Os09g0530300 (Cytochrome P450) in Oryza sativa

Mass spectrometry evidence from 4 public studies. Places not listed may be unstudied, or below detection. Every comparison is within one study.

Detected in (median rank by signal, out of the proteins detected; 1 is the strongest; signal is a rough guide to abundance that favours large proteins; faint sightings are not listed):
leaf; #3500 of 7700 (4 studies, 2400 to 6700)
seed; #4100 of 6000 (1 study)

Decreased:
150 mM NaCl (12 h) vs untreated [leaves of two-week-old hydroponically grown rice plants]: 1.6x (n=3)